== PRDX1, Peroxiredoxin-1, Felis catus ==

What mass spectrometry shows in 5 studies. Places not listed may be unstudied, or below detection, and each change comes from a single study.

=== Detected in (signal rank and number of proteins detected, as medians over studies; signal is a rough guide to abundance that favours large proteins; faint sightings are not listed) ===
• oocytes — rank 2 of 3200 (1 study)
• renal cortex — rank 140 of 2600 (1 study)
• adipose tissue — rank 74 of 350 (1 study)
• renal medulla — rank 190 of 2400 (1 study)
• connective tissue — rank 290 of 1800 (1 study)
• skeletal muscle — rank 350 of 2100 (1 study)
• brain — rank 300 of 1300 (1 study)
• blood serum — rank 740 of 1600 (1 study)